# Polar metabolites in colonic mucosa of conventional C57BL/6J mice

Colonic mucosal scrapings were taken from adult male C57BL/6J mice raised under conventional housing with a normal gut microbiota, without any stress exposure. Early-eluting small polar molecules such as amino acids, choline derivatives and nucleotides were measured by untargeted reversed-phase LC-MS in positive ion mode.

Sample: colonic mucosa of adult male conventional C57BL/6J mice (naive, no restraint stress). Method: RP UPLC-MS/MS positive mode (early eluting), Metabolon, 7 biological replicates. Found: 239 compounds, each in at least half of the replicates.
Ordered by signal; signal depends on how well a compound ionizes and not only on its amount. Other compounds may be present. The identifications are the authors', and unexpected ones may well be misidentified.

rank	metabolite	found in
1	Creatine	7/7
2	Glutamic acid	7/7
3	Choline	7/7
4	Betaine	7/7
5	N,N,N-Trimethyl-5-aminovaleric acid	7/7
6	Glycerophosphocholine	7/7
7	Proline	7/7
8	Phenylalanine	7/7
9	Alanine	7/7
10	Glutamic acid gamma-methyl ester	7/7
11	Isoleucine	7/7
12	Leucine	7/7
13	Arginine	7/7
14	Carnitine	7/7
15	Methionine	7/7
16	Phosphocholine	7/7
17	Deoxycarnitine	7/7
18	CAR 2:0	7/7
19	Nicotinic acid	7/7
20	Nicotinamide	7/7
21	Lysine	7/7
22	Phosphate	7/7
23	Aspartic acid	7/7
24	Threonine	7/7
25	Glutamine	7/7
26	5-Aminovaleric acid	7/7
27	Glycerophosphoethanolamine	7/7
28	Tyrosine	7/7
29	Xanthine	7/7
30	Serine	7/7
31	AMP	7/7
32	Betaine aldehyde	7/7
33	CAR 4:0;OH	7/7
34	Glycine	7/7
35	Glutathione disulfide	7/7
36	GABA	7/7
37	Methylphosphate	7/7
38	Pipecolic acid	7/7
39	Tryptophan	7/7
40	beta-Alanine	7/7
41	Creatinine	7/7
42	Asparagine	7/7
43	N,N-Dimethylalanine	7/7
44	Citrulline	7/7
45	CAR 4:0	7/7
46	Hypotaurine	7/7
47	Adenosine	7/7
48	IMP	7/7
49	5-Hydroxyindoleacetic acid	7/7
50	trans-4-Hydroxyproline	7/7
51	ADMA or SDMA	7/7
52	CAR 3:0	7/7
53	Thioproline	7/7
54	Adenine	7/7
55	Ornithine	7/7
56	Guanidoacetic acid	7/7
57	Trigonelline	7/7
58	Trimethylamine N-oxide	7/7
59	GMP	7/7
60	Serotonin	7/7
61	Cysteine-glutathione disulfide	7/7
62	4-Guanidinobutanoic acid	7/7
63	N,N-Dimethylvaline	7/7
64	N6-Carboxyethyllysine	7/7
65	Methionine sulfoxide	7/7
66	N-Acetylglucosamine or N-Acetylgalactosamine	7/7
67	Pantothenic acid	7/7
68	N6,N6-Dimethyllysine	7/7
69	CAR 5:0	7/7
70	N6-Carboxymethyllysine	7/7
71	Prolylglycine	7/7
72	Cytidine	7/7
73	Ascorbic acid	7/7
74	Stachydrine	7/7
75	N-Acetylglutamic acid	7/7
76	Spermidine	7/7
77	N-Methylproline	7/7
78	Urea	7/7
79	Cystathionine	7/7
80	gamma-Glutamylglycine	7/7
81	Dimethylglycine	7/7
82	Imidazolepropionic acid	7/7
83	Cysteine	7/7
84	Urocanic acid	7/7
85	5'-Methylthioadenosine	7/7
86	N6,N6,N6-Trimethyllysine	7/7
87	Ophthalmic acid	7/7
88	N-Methyl-GABA	7/7
89	Pyridoxal	7/7
90	Fucose	7/7
91	CMP	7/7
92	N6-Methyllysine	7/7
93	gamma-Glutamylvaline	7/7
94	Carboxyethyl-GABA	7/7
95	gamma-Glutamylglutamine	7/7
96	N-Acetylglutamine	7/7
97	beta-Guanidinopropionic acid	7/7
98	3-Methylhistidine	7/7
99	N,N,N-Trimethyl-alanylproline betaine	7/7
100	N1-Methyl-4-pyridone-3-carboxamide	7/7
101	Argininosuccinic acid	7/7
102	Methyl glucopyranoside	7/7
103	Sarcosine	7/7
104	gamma-Glutamylthreonine	7/7
105	gamma-Glutamylglutamic acid	7/7
106	3-Aminoisobutyric acid	7/7
107	Ergothioneine	7/7
108	Formiminoglutamic acid	7/7
109	3-Hydroxyisovalerylcarnitine	7/7
110	Glycerol 3-phosphate	7/7
111	N-Acetylaspartic acid	7/7
112	N-Acetylputrescine	7/7
113	Hydroxy-N6,N6,N6-trimethyllysine (tentative)	7/7
114	3-Ureidopropionic acid	7/7
115	2-Pyrrolidineacetic acid	7/7
116	N-Monomethylarginine	7/7
117	CAR 4:1	7/7
118	Kynurenine	7/7
119	2-Methylserine	7/7
120	Glycerophosphoserine (tentative)	7/7
121	N-Acetylserine	7/7
122	1-Methylnicotinamide	7/7
123	gamma-Glutamylleucine	7/7
124	Glycerophosphoglycerol	7/7
125	Cadaverine	7/7
126	Nicotinamide N-oxide	7/7
127	gamma-Glutamylhistidine	7/7
128	Thiamine monophosphate	7/7
129	gamma-Glutamylserine	7/7
130	Thiamine	7/7
131	Glutathione	7/7
132	Carboxymethylarginine	7/7
133	gamma-Glutamyltyrosine	7/7
134	Homocitrulline	7/7
135	4-Hydroxybutyric acid	7/7
136	gamma-Glutamylisoleucine (tentative)	7/7
137	N-Acetylmethionine sulfoxide	7/7
138	gamma-Glutamylphenylalanine	7/7
139	1-Methyl-5-imidazoleacetic acid	7/7
140	2-Hydroxyglutaric acid	7/7
141	1-Pyrroline-5-carboxylic acid	7/7
142	Dihydroxyacetone phosphate	7/7
143	gamma-Glutamyllysine	7/7
144	gamma-Glutamylmethionine	7/7
145	N1-Acetylspermidine or N8-Acetylspermidine	7/7
146	1-Methyladenosine	7/7
147	N-Methylalanine	7/7
148	S-Methylcysteine	7/7
149	gamma-Glutamyl-epsilon-lysine	7/7
150	Anserine	7/7
151	CAR 6:0;OH	7/7
152	N-Acetylisoputreanine	7/7
153	S-Adenosylmethionine	6/7
154	N-Acetylglycine	7/7
155	1-Methyl-4-imidazoleacetic acid	7/7
156	N-Acetylarginine	7/7
157	2-Aminoadipic acid	7/7
158	Glycerophosphoinositol (tentative)	7/7
159	Pyroglutamine (tentative)	7/7
160	Pyridoxamine	7/7
161	5-(Galactosylhydroxy)lysine	7/7
162	N1-Methyl-2-pyridone-5-carboxamide	7/7
163	Fructosyllysine	7/7
164	Guanine	7/7
165	Cysteinylglycine	7/7
166	Homostachydrine (tentative)	7/7
167	Mevalonolactone	7/7
168	2-Oxoarginine (tentative)	7/7
169	Spermine	7/7
170	Indole-3-carboxaldehyde	7/7
171	1-Methylhistidine	7/7
172	Imidazoleacetic acid	7/7
173	O-Methyltyrosine	7/7
174	1-Methylhistamine	7/7
175	N-alpha-Acetylornithine	7/7
176	7-Methylguanine	7/7
177	Pyridoxamine 5'-phosphate	7/7
178	Succinylcarnitine	7/7
179	N1,N8-Diacetylspermidine (tentative)	6/7
180	Putrescine	7/7
181	CAR 3:0;DC	7/7
182	Riboflavin	7/7
183	Nicotinic acid riboside	7/7
184	2-Aminoheptanoic acid	7/7
185	Dihydrobiopterin	7/7
186	Cystine	5/7
187	Isoputreanine	7/7
188	Histidine methyl ester	7/7
189	N-Acetylhistidine	7/7
190	N-Acetylasparagine	7/7
191	Glycitein	6/7
192	Phosphoserine	7/7
193	Imidazolelactic acid	7/7
194	Cytosine	7/7
195	1-Methyladenine	7/7
196	Phe-Gly	7/7
197	N-Acetylglucosaminylasparagine	7/7
198	N-Acetylhistamine	6/7
199	3-Ureidoisobutyric acid	7/7
200	Tiglylcarnitine	7/7
201	Glycylvaline	7/7
202	CAR 6:0;DC	6/7
203	Leucylglycine	6/7
204	Anthranilic acid	7/7
205	4-Methyl-5-thiazoleethanol	5/7
206	2'-O-Methylcytidine	7/7
207	5-Methylthioribose (tentative)	7/7
208	3-Amino-2-piperidone	7/7
209	Histamine	6/7
210	4-Hydroxyglutamic acid	7/7
211	Methylguanidine	6/7
212	N-Acetylcitrulline	5/7
213	Alanylleucine	7/7
214	5-Methylcytidine	6/7
215	Quinolinic acid	7/7
216	Picolinic acid	5/7
217	2'-Deoxyadenosine	7/7
218	gamma-Glutamyltryptophan	6/7
219	Nicotinamide riboside	6/7
220	N2,N2-Dimethylguanosine	6/7
221	Leucylglutamine (tentative)	7/7
222	Glycylleucine	7/7
223	5-Hydroxylysine	5/7
224	N4-Acetylcytidine	7/7
225	3-Methylglutarylcarnitine	6/7
226	dCMP	7/7
227	gamma-Glutamylcitrulline (tentative)	5/7
228	Homocarnosine	7/7
229	Pro-Hyp-Pro	4/7
230	Phenylacetylcarnitine	5/7
231	N-Carbamoylalanine	7/7
232	1-Methylinosine	7/7
233	Tryptophylglycine	6/7
234	N-Acetylcysteine	6/7
235	2'-Deoxycytidine	4/7
236	gamma-Glutamylcysteine	4/7
237	Cysteinesulfinic acid	5/7
238	Dimethyl sulfone	4/7
239	Diacetylchitobiose	4/7

Creatine, glutamate, choline and betaine lead the list, followed by N,N,N-trimethyl-5-aminovaleric acid and glycerophosphocholine, consistent with the osmolyte and energy-buffer pools of an epithelial tissue. Microbiota-dependent compounds such as N,N,N-trimethyl-5-aminovaleric acid, deoxycarnitine and trimethylamine N-oxide are also measured, reflecting a colonized gut.